Gallus gallus PFKM 6-phosphofructokinase

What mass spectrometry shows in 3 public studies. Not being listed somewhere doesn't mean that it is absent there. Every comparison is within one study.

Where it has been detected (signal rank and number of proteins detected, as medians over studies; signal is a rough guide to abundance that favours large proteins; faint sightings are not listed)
breast muscle  #63 of 400 (1 study)
liver  #1900 of 5300 (1 study)

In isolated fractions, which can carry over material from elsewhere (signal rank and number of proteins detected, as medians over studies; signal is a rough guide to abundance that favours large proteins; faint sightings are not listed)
pectoralis major muscle, sarcoplasmic reticulum  #42 of 1700 (1 study)